Canis lupus LOC100855558, GLOBIN domain-containing protein

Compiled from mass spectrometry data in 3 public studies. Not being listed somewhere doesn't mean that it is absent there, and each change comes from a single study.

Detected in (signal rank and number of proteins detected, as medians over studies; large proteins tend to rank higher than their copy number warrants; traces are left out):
  cerebrospinal fluid [rank 87 of 1000 (1 study)]
  MDCK cells (Canis lupus familiaris with Influenza A virus) [rank 250 of 1300 (1 study)]
  SI-6 cells (Canis lupus familiaris with Influenza A virus) [rank 390 of 1300 (1 study)]

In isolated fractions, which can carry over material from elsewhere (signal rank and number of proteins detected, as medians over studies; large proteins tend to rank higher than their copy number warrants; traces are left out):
  cerebrospinal fluid, SEC fraction 4 [rank 48 of 1100 (1 study)]
  cerebrospinal fluid, extracellular vesicles [rank 80 of 1300 (1 study)]
  cerebrospinal fluid, depleted of abundant proteins [rank 77 of 1100 (1 study)]
  cerebrospinal fluid, SEC fraction 5 [rank 90 of 1200 (1 study)]

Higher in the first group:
  complicated babesiosis vs healthy — serum of domestic dogs — 2.4x (n=14)